**Kinesin heavy chain isoform 5A (Kif5a) in Mus musculus**

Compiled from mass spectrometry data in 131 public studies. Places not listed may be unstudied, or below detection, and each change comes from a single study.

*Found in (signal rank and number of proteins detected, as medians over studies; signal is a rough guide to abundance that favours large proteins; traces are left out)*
  femur	#520 of 6200 (1 study)
  pelvis	#600 of 6100 (1 study)
  forearm bone	#660 of 6400 (1 study)
  calvaria	#710 of 4600 (1 study)
  tendon	#700 of 2300 (1 study)
  cortical GFP-negative cells	#1000 of 3900 (2 studies, 830 to 1200)
  sciatic nerve	#990 of 3900 (2 studies, 940 to 1000)
  thalamus	#1600 of 8800 (1 study)
  reticulocytes	#890 of 2000 (1 study)
  colon	#2200 of 9400 (2 studies, 1500 to 2800)
  cortical neurons	#1800 of 6000 (5 studies, 880 to 3200)
  cortical neurons (Mus musculus with West Nile virus)	#1600 of 4800 (1 study)
  cultured hippocampal neurons	#1700 of 4400 (1 study)
  Th17 cells	#1500 of 3100 (1 study)
  cerebral cortex	#2200 of 6700 (8 studies, middle half 1900 to 2300)
  midbrain	#1900 of 5100 (1 study)
  brain	#2100 of 5900 (31 studies, middle half 1700 to 2900)
  hypothalamus	#2300 of 6300 (6 studies, 820 to 3900)
  colon (Mus musculus with Citrobacter rodentium)	#2100 of 4700 (1 study)
  ventral tegmental area	#1700 of 3200 (1 study)
  hippocampal neurons	#2600 of 7300 (2 studies, 2000 to 3200)
  spinal cord neural stem cells	#2300 of 5400 (1 study)
  spinal cord	#1900 of 3500 (3 studies, 1800 to 2000)
  cerebellum	#2600 of 6300 (6 studies, 1600 to 4000)
  striatum	#2500 of 5700 (7 studies, 1200 to 3800)
  spermatocytes	#2800 of 7000 (1 study)
  prefrontal cortex	#2700 of 6200 (3 studies, 2300 to 3300)
  hippocampus	#2400 of 4800 (25 studies, middle half 1800 to 2700)
  adipose tissue	#2900 of 6500 (1 study)
  primary neurons	#3400 of 9200 (1 study)
  retina	#2800 of 6100 (3 studies, 820 to 3700)
  frontal cortex	#2700 of 5400 (2 studies, 2600 to 2700)
  nucleus accumbens	#2600 of 5400 (1 study)
  NIH-3T3 cells	#3000 of 6200 (2 studies, 2000 to 4100)
  neuroblastoma tumor	#3500 of 8200 (2 studies, 3300 to 3800)
  round spermatids	#3400 of 7000 (1 study)
  testis	#3500 of 7500 (2 studies, 1400 to 5700)
  inhibitory forebrain neurons	#2600 of 3800 (1 study)
  corpus callosum	#3000 of 5100 (2 studies, 2900 to 3200)
  activated splenocytes	#3100 of 5000 (1 study)
  kidney	#3500 of 6600 (4 studies, 1400 to 4900)
  spermatogonia	#3700 of 7300 (1 study)
  embryo head	#3900 of 7400 (1 study)
  embryonic stem cells	#4100 of 7200 (1 study)
  NSC-34 cells	#3900 of 6300 (1 study)
  forebrain	#4200 of 7600 (1 study)
  RAW264.7 cells	#3900 of 6200 (1 study)
  Neuro-2a cells	#4300 of 7200 (2 studies, 4000 to 4700)

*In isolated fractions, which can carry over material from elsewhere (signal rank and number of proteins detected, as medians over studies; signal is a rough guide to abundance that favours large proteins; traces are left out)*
  striatum, synaptosomes	#1200 of 7800 (1 study)
  cerebral cortex, synaptoneurosomes	#1500 of 8600 (1 study)

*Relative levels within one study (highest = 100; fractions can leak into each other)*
  brain 100, liver 23, kidney 21

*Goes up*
  CCDC134 knockout vs control sgRen — Hoxb8-immortalized myeloid progenitors from C57BL/6 mice differentiated into macrophages in culture — 2.1× (n=4)
  E15.5 vs E14 — neocortex lysate of CD-1 mice — 1.6× (n=3)
  4 weeks vs 1 week of age — spleen of C57BL/6J mice — 1.6× (n=10)

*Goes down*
  4 weeks vs 1 week of age — brain of C57BL/6J mice — 1.6× (n=9)
  heterozygous Chchd10 mutant knock-in vs wild type — heart tissue of mice — 2.5× (n=4)
  zygotene vs leptotene spermatocytes — sorted male germ cells from mouse testis — 2× (n=3)

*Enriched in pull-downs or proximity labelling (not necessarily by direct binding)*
  Advillin-Cre TurboID vs Cre-negative control, both given biotin water — streptavidin pull-downs from L3-L5 dorsal root ganglia of adult mice fed biotin water — 9.3× (n=8)
  TRF2 ChIP vs IgG ChIP — ChIP pull-downs of crosslinked chromatin from mouse R1E embryonic stem cells — 48× (n=4)

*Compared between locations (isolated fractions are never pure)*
  GFP-positive interneurons vs GFP-negative cells, both from sham mice — Mus musculus — 3.9× lower (n=6)
  GFP-positive interneurons vs GFP-negative cells, both sham — Mus musculus — 4.5× lower (n=6)
  kidney vs brain — Mus musculus — 1.5× lower (n=2)
  kidney vs brain — Mus musculus — 4.8× lower (n=2)
  liver vs brain — Mus musculus — 4.3× lower (n=2)